## TCDM_13869 – MIF4G domain-containing protein in Trypanosoma cruzi

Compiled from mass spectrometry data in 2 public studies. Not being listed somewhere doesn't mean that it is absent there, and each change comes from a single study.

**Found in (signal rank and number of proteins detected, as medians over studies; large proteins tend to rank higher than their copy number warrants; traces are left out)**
• cultured cells [#1500 of 3700 (1 study)]

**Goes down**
• metacyclic trypomastigotes vs epimastigotes — Trypanosoma cruzi Sylvio X10 metacyclic trypomastigotes purified from culture vs Trypanosoma cruzi Sylvio X10 epimastigotes from axenic culture — 1.9-fold (n=4)
• amastigotes vs epimastigotes — Trypanosoma cruzi Sylvio X10 amastigotes purified from infected H9-C2 cardiomyocyte cultures vs Trypanosoma cruzi Sylvio X10 epimastigotes from axenic culture — 1.9-fold (n=4)
• cell-derived trypomastigotes vs epimastigotes — Trypanosoma cruzi Sylvio X10 cell culture-derived trypomastigotes from infected H9-C2 cardiomyocyte cultures vs Trypanosoma cruzi Sylvio X10 epimastigotes from axenic culture — 2.7-fold (n=4)